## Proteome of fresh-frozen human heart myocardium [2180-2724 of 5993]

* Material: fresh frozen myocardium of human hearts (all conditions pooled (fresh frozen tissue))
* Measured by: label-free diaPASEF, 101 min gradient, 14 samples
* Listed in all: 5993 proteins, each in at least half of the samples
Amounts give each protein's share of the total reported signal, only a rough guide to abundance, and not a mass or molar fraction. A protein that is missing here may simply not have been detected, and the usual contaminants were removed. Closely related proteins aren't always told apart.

Rank	Gene name	Abundance (ppm)	Found in
2180	FAM210A	41	14/14
2181	STMN1	41	14/14
2182	PPP1R12C	41	14/14
2183	C2	41	14/14
2184	RRAS2	41	14/14
2185	DHODH	41	14/14
2186	PLCL1	41	14/14
2187	GET4	41	14/14
2188	ADH4	41	14/14
2189	HMGCS2	41	11/14
2190	ARL8A	41	14/14
2191	TIPRL	41	14/14
2192	EIF6	41	14/14
2193	PRKAG1	41	14/14
2194	SEC24C	41	14/14
2195	AFG1L	41	14/14
2196	HARS2	41	14/14
2197	ARMCX1	41	14/14
2198	MRPL50	41	14/14
2199	HSPH1	41	14/14
2200	ISCU	41	14/14
2201	DCAKD	41	14/14
2202	MOGS	41	14/14
2203	TRIM25	41	14/14
2204	CUL3	41	14/14
2205	PRNP	41	14/14
2206	MFF	41	14/14
2207	HDHD3	40	14/14
2208	PDCD10	40	14/14
2209	NMNAT3	40	14/14
2210	SLC25A6	40	13/14
2211	GNB4	40	14/14
2212	TMEM11	40	14/14
2213	FKBP5	40	14/14
2214	EIF3G	40	14/14
2215	STK38L	40	14/14
2216	PGM3	40	14/14
2217	TMEM33	40	14/14
2218	HACD2	40	10/14
2219	CHMP3	40	14/14
2220	NIT1	40	14/14
2221	FAM98A	40	14/14
2222	PFDN5	40	14/14
2223	ATL3	40	14/14
2224	PROCR	40	14/14
2225	RHOG	40	14/14
2226	SYNE1	40	14/14
2227	LTBP4	40	14/14
2228	MACROH2A2	40	14/14
2229	SCP2	40	14/14
2230	ELP1	40	14/14
2231	PRKACB	40	14/14
2232	S100A12	40	14/14
2233	GSTM1	40	14/14
2234	PSMD5	40	14/14
2235	GIMAP4	40	14/14
2236	C6orf136	40	14/14
2237	NTPCR	40	14/14
2238	ABCD3	40	14/14
2239	MRPL11	40	14/14
2240	ACAD11	40	14/14
2241	SNF8	39	14/14
2242	APEX1	39	14/14
2243	SERPINE2	39	14/14
2244	CLUH	39	14/14
2245	TIMM8A	39	14/14
2246	MDP1	39	14/14
2247	TOMM20	39	14/14
2248	CD2AP	39	14/14
2249	DEK	39	14/14
2250	ITPA	39	14/14
2251	CRADD	39	14/14
2252	TOR1B	39	14/14
2253	CORO1C	39	14/14
2254	RDH11	39	14/14
2255	ALDH1L2	39	14/14
2256	ABLIM3	39	14/14
2257	CD58	39	14/14
2258	SLC25A13	39	14/14
2259	MTDH	39	14/14
2260	AP1G1	39	14/14
2261	MRPL1	39	14/14
2262	SNX5	39	14/14
2263	TMEM182	39	9/14
2264	MRPL49	39	14/14
2265	GSPT2	39	14/14
2266	CNPY2	39	14/14
2267	LZIC	39	14/14
2268	SART3	39	14/14
2269	USP7	39	14/14
2270	STUB1	39	14/14
2271	C1S	39	14/14
2272	CTSH	38	14/14
2273	NENF	38	14/14
2274	FXR1	38	14/14
2275	NAPG	38	14/14
2276	CD47	38	14/14
2277	ABCB8	38	14/14
2278	RBM3	38	14/14
2279	PGM2L1	38	14/14
2280	RAB4A	38	14/14
2281	RPL26	38	14/14
2282	PTPRM	38	14/14
2283	ATP6V1E1	38	14/14
2284	ITGA6	38	14/14
2285	FAM98B	38	14/14
2286	MOCS2	38	14/14
2287	RAB13	38	14/14
2288	PPIL4	38	14/14
2289	GNAI3	38	14/14
2290	SLC25A10	38	13/14
2291	SNX9	38	14/14
2292	TMEM167A	38	13/14
2293	ACP2	38	14/14
2294	GPHN	38	14/14
2295	ADIRF	37	14/14
2296	EPS15L1	37	14/14
2297	LTBP1	37	14/14
2298	CLPP	37	14/14
2299	AHCYL1	37	14/14
2300	LMNB1	37	14/14
2301	LPCAT3	37	14/14
2302	CARS2	37	14/14
2303	PRKAB1	37	14/14
2304	G6PD	37	14/14
2305	YARS2	37	14/14
2306	SEC31A	37	14/14
2307	IFI16	37	14/14
2308	IMPDH2	37	14/14
2309	VPS4A	37	14/14
2310	PIK3C2A	37	14/14
2311	COX15	37	14/14
2312	FARS2	37	14/14
2313	PDXP	37	14/14
2314	SRSF10	37	14/14
2315	VPS4B	37	14/14
2316	PSMB8	37	14/14
2317	HRAS	37	14/14
2318	IGHD	37	13/14
2319	PLPP3	37	14/14
2320	DAD1	37	14/14
2321	MYL7	37	14/14
2322	XPO7	37	14/14
2323	PHKA1	37	14/14
2324	THY1	37	14/14
2325	RBX1	37	14/14
2326	NEK9	37	14/14
2327	ARIH2	37	14/14
2328	POR	37	14/14
2329	MPDU1	37	14/14
2330	OSBP	37	14/14
2331	LARP1	37	14/14
2332	MAGOH	37	14/14
2333	FUBP3	37	14/14
2334	HPD	37	14/14
2335	MAPRE2	36	14/14
2336	ABHD16A	36	14/14
2337	RNF123	36	14/14
2338	NUDT9	36	14/14
2339	MTMR9	36	14/14
2340	EMC2	36	14/14
2341	BDH2	36	14/14
2342	ADSS2	36	14/14
2343	GFPT1	36	14/14
2344	ITGB4	36	14/14
2345	ARSB	36	14/14
2346	ACOT7	36	14/14
2347	MRPL28	36	14/14
2348	PPP1R12A	36	14/14
2349	RPL29	36	14/14
2350	PTBP1	36	14/14
2351	STRN3	36	14/14
2352	MRPL13	36	14/14
2353	APOA2	36	12/14
2354	MMRN2	36	14/14
2355	DCPS	36	14/14
2356	AP1M1	36	14/14
2357	GLG1	36	14/14
2358	MOB1B	36	14/14
2359	PUF60	36	14/14
2360	MIPEP	36	14/14
2361	FAF2	36	14/14
2362	SRSF5	36	12/14
2363	MESD	36	14/14
2364	BAG6	35	14/14
2365	DDX5	35	14/14
2366	TMCO1	35	13/14
2367	EPM2A	35	14/14
2368	EIF4E	35	14/14
2369	SLC16A7	35	14/14
2370	WARS2	35	14/14
2371	NOP56	35	14/14
2372	PPP2R5D	35	14/14
2373	PHLDB1	35	14/14
2374	TIMM10	35	14/14
2375	CDV3	35	14/14
2376	URM1	35	14/14
2377	C11orf68	35	14/14
2378	HSD17B11	35	14/14
2379	ANP32B	35	14/14
2380	RIC8A	35	14/14
2381	TXNDC12	35	14/14
2382	PRKRA	35	14/14
2383	CD55	35	14/14
2384	TSNAX	35	14/14
2385	RBBP7	35	14/14
2386	GPC1	35	14/14
2387	TOR1AIP1	35	14/14
2388	LMAN2L	35	14/14
2389	DIAPH1	35	14/14
2390	RBKS	35	14/14
2391	HLA-DPA1	35	14/14
2392	ITIH5	35	14/14
2393	S100A16	35	14/14
2394	MRPL40	35	14/14
2395	VAC14	35	14/14
2396	RAP2B	35	14/14
2397	GALK1	34	14/14
2398	DNAJA1	34	14/14
2399	LEMD2	34	14/14
2400	MAPKAPK2	34	14/14
2401	PAK2	34	14/14
2402	EMILIN2	34	14/14
2403	CHCHD4	34	14/14
2404	BAX	34	14/14
2405	ITM2B	34	14/14
2406	SPCS3	34	14/14
2407	ABCA8	34	14/14
2408	HDLBP	34	14/14
2409	MTOR	34	14/14
2410	USP15	34	14/14
2411	CTNND1	34	14/14
2412	MAPK9	34	14/14
2413	DHRS7B	34	14/14
2414	DCTN4	34	14/14
2415	LNPK	34	14/14
2416	MRPL21	34	14/14
2417	TMEM38A	34	14/14
2418	EEFSEC	34	14/14
2419	STAM	34	14/14
2420	DYNLT1	34	14/14
2421	POLG	34	14/14
2422	ERO1A	34	14/14
2423	PSPC1	34	14/14
2424	ICAM1	34	14/14
2425	AKAP1	34	14/14
2426	DDX6	34	14/14
2427	ACSL3	34	14/14
2428	CARHSP1	33	14/14
2429	SKIC2	33	14/14
2430	TPR	33	14/14
2431	REEP6	33	11/14
2432	ATG3	33	14/14
2433	AKT1	33	14/14
2434	CYBRD1	33	14/14
2435	MRPL38	33	14/14
2436	ACSS2	33	14/14
2437	MOB4	33	14/14
2438	GIT2	33	14/14
2439	EBP	33	14/14
2440	SNX6	33	14/14
2441	P4HA1	33	14/14
2442	CTBP1	33	14/14
2443	PPFIBP1	33	14/14
2444	EIF2B1	33	14/14
2445	KLHL31	33	14/14
2446	STXBP3	33	14/14
2447	MRPL43	33	14/14
2448	LARS2	33	14/14
2449	NFIB	33	14/14
2450	MAGT1	33	14/14
2451	MSRB3	33	14/14
2452	EXOC2	33	14/14
2453	IGHV3-64D	33	14/14
2454	CMC2	33	14/14
2455	LRRC20	33	14/14
2456	CSK	33	14/14
2457	ASL	33	14/14
2458	MRPL16	33	14/14
2459	SMYD5	33	14/14
2460	DHX15	33	14/14
2461	SACM1L	33	14/14
2462	TNC	33	14/14
2463	SLC30A9	33	14/14
2464	MYG1	32	14/14
2465	CNOT1	32	14/14
2466	ASMTL	32	14/14
2467	LSM8	32	14/14
2468	TMED4	32	14/14
2469	PXDN	32	14/14
2470	NUP133	32	14/14
2471	COG7	32	14/14
2472	MTR	32	14/14
2473	CTSF	32	14/14
2474	AASDHPPT	32	14/14
2475	KRT19	32	14/14
2476	GMPR2	32	14/14
2477	OTUD6B	32	14/14
2478	BUB3	32	14/14
2479	RABGGTA	32	14/14
2480	SORBS3	32	14/14
2481	ROMO1	32	13/14
2482	GORASP2	32	14/14
2483	FDXR	32	14/14
2484	HTATSF1	32	14/14
2485	MANF	32	14/14
2486	ADA	32	14/14
2487	LCN2	32	14/14
2488	RPS6KA3	32	14/14
2489	STAT1	32	14/14
2490	CPB2	32	14/14
2491	AEBP1	32	14/14
2492	OBSL1	32	14/14
2493	CCDC47	32	14/14
2494	RANBP3	32	14/14
2495	CORO1A	32	14/14
2496	CCDC124	32	12/14
2497	SKIC8	32	14/14
2498	MRPL14	32	14/14
2499	RNASE3	32	14/14
2500	PRPF40A	32	14/14
2501	C1orf198	32	13/14
2502	SEC61A1	32	14/14
2503	UBXN1	32	14/14
2504	MMAA	32	14/14
2505	TRDN	32	14/14
2506	SCAMP3	32	12/14
2507	SNX12	32	14/14
2508	RAB33B	31	14/14
2509	EXOC3	31	14/14
2510	AP3B1	31	14/14
2511	CIAPIN1	31	14/14
2512	CUTC	31	14/14
2513	APIP	31	14/14
2514	SNAP23	31	14/14
2515	NT5C2	31	14/14
2516	TRIP10	31	14/14
2517	ENTPD1	31	14/14
2518	ATOX1	31	13/14
2519	ANKFY1	31	14/14
2520	UEVLD	31	14/14
2521	UBAC1	31	14/14
2522	CHID1	31	14/14
2523	LYPLA2	31	14/14
2524	SCRN1	31	14/14
2525	ARPC1B	31	14/14
2526	TBC1D4	31	14/14
2527	GBP1	31	14/14
2528	GUK1	31	14/14
2529	DTYMK	31	14/14
2530	SF3B1	31	14/14
2531	MRPL18	31	14/14
2532	LRRFIP1	31	14/14
2533	OMA1	31	14/14
2534	PTRHD1	31	14/14
2535	SGCE	31	14/14
2536	PPP1R14A	31	12/14
2537	ATP6V0D1	31	14/14
2538	PLPP1	31	14/14
2539	CPOX	31	14/14
2540	TJP2	31	14/14
2541	ALG5	31	13/14
2542	GSK3A	31	14/14
2543	LYVE1	30	14/14
2544	LRRC57	30	14/14
2545	RNF14	30	14/14
2546	PCYT1A	30	14/14
2547	RPL39/RPL39P5	30	13/14
2548	DHX32	30	14/14
2549	NT5DC1	30	14/14
2550	HCK	30	14/14
2551	GCAT	30	14/14
2552	GEMIN5	30	14/14
2553	RHOT2	30	14/14
2554	AGO2	30	14/14
2555	PBXIP1	30	14/14
2556	FAM136A	30	14/14
2557	SHMT2	30	14/14
2558	ITGB2	30	14/14
2559	TMED5	30	14/14
2560	CORO1B	30	14/14
2561	NOMO1	30	14/14
2562	TKFC	30	14/14
2563	PPP1CC	30	14/14
2564	PRPF8	30	14/14
2565	AGPAT2	30	14/14
2566	NPR2	30	12/14
2567	RRM2B	30	14/14
2568	HTD2	30	14/14
2569	ACSF3	30	14/14
2570	PIP4K2A	30	14/14
2571	RBP1	30	14/14
2572	PTPN1	30	14/14
2573	ARHGAP17	30	14/14
2574	MRPL55	30	14/14
2575	GNS	30	14/14
2576	CRYZL1	30	14/14
2577	WDR37	30	14/14
2578	SFXN4	30	14/14
2579	RAB35	30	14/14
2580	PIR	30	14/14
2581	TMEM106B	30	14/14
2582	CDK18	30	14/14
2583	CHMP2A	30	14/14
2584	AGPAT3	30	14/14
2585	FNBP1L	30	14/14
2586	TXNL4A	30	14/14
2587	FAM120A	30	14/14
2588	TG	30	12/14
2589	BPNT2	30	14/14
2590	COX7C	29	14/14
2591	LRRC14B	29	14/14
2592	MRPL24	29	14/14
2593	PYGL	29	14/14
2594	TP53I3	29	14/14
2595	SEPHS1	29	14/14
2596	ENPP4	29	14/14
2597	RFTN1	29	14/14
2598	SRPRB	29	14/14
2599	HUWE1	29	14/14
2600	VPS45	29	14/14
2601	PHKA2	29	14/14
2602	FHIT	29	14/14
2603	ITGA5	29	14/14
2604	RNASET2	29	14/14
2605	MYLK	29	14/14
2606	SLC29A1	29	14/14
2607	HNMT	29	14/14
2608	DERA	29	14/14
2609	THOP1	29	14/14
2610	INPP5A	29	14/14
2611	SMS	29	14/14
2612	CARS1	29	14/14
2613	UBE3C	29	14/14
2614	NMT1	29	14/14
2615	NSUN2	29	14/14
2616	PYURF	29	14/14
2617	EMC8	29	14/14
2618	MAP2K4	28	14/14
2619	FAF1	28	14/14
2620	STIM1	28	14/14
2621	DMPK	28	14/14
2622	ERI3	28	14/14
2623	THEM4	28	14/14
2624	NCKIPSD	28	14/14
2625	SDSL	28	14/14
2626	IST1	28	14/14
2627	LRRC32	28	13/14
2628	PIGK	28	14/14
2629	PON2	28	14/14
2630	ARMC10	28	14/14
2631	CD46	28	14/14
2632	DCAF7	28	14/14
2633	IGF2R	28	14/14
2634	TRMU	28	14/14
2635	NUDT5	28	14/14
2636	STYXL2	28	14/14
2637	ARHGEF10L	28	14/14
2638	NRBP1	28	14/14
2639	HSPA4L	28	14/14
2640	LYRM1	28	14/14
2641	RAB24	28	14/14
2642	RBPMS	28	14/14
2643	WDR82	28	14/14
2644	CFHR1	28	12/14
2645	MRPS24	28	14/14
2646	SYNE2	28	14/14
2647	THNSL1	28	14/14
2648	STX4	28	14/14
2649	FBL	28	14/14
2650	BABAM2	28	14/14
2651	CHMP1B	28	14/14
2652	RABGAP1L	28	14/14
2653	FNTB	28	14/14
2654	TRIM63	28	14/14
2655	CLINT1	28	14/14
2656	ATP6V0A1	28	14/14
2657	GABARAPL1	27	14/14
2658	VPS13C	27	14/14
2659	LUC7L2	27	14/14
2660	LANCL2	27	14/14
2661	LETMD1	27	14/14
2662	VASP	27	14/14
2663	ACBD3	27	14/14
2664	RHEB	27	14/14
2665	RAB6B	27	14/14
2666	MRPL45	27	14/14
2667	PPP1R13L	27	14/14
2668	ATXN10	27	14/14
2669	MPP1	27	14/14
2670	TLCD4	27	10/14
2671	DNAJC3	27	14/14
2672	ARMC1	27	14/14
2673	CUL1	27	14/14
2674	SULT1A3/SULT1A4	27	14/14
2675	PAM	27	14/14
2676	EGLN1	27	14/14
2677	TTC1	27	14/14
2678	SRPX	27	14/14
2679	MRC2	27	14/14
2680	RANBP2	27	14/14
2681	LIPA	27	14/14
2682	FUS	27	13/14
2683	KYAT3	27	14/14
2684	CDH5	27	14/14
2685	DGUOK	27	14/14
2686	NSMCE1	27	13/14
2687	HAPLN1	27	14/14
2688	CNN2	27	14/14
2689	DCAF8	27	14/14
2690	FAM3C	27	14/14
2691	ACAT2	27	14/14
2692	KRT8	27	14/14
2693	PBLD	27	14/14
2694	CD99	27	11/14
2695	IGLV2-11	27	12/14
2696	DCTPP1	27	14/14
2697	HGS	27	14/14
2698	DNAJC7	27	14/14
2699	POPDC2	27	14/14
2700	MRPL17	27	14/14
2701	ATP6V1C1	27	14/14
2702	GCN1	27	14/14
2703	DCTN3	27	14/14
2704	SNAP29	27	14/14
2705	TRAPPC3	27	14/14
2706	MRPL9	27	14/14
2707	RAB9B	27	14/14
2708	ROCK1	27	14/14
2709	CLNS1A	27	14/14
2710	MACF1	27	14/14
2711	AZU1	27	14/14
2712	SNRNP70	27	14/14
2713	GALT	27	14/14
2714	SP100	27	14/14
2715	PRRC1	27	14/14
2716	OSGEP	27	14/14
2717	ADCY5	26	14/14
2718	YKT6	26	14/14
2719	COMMD7	26	14/14
2720	RTN2	26	9/14
2721	NUDCD2	26	14/14
2722	UPF1	26	14/14
2723	MTFR1L	26	14/14
2724	SAE1	26	14/14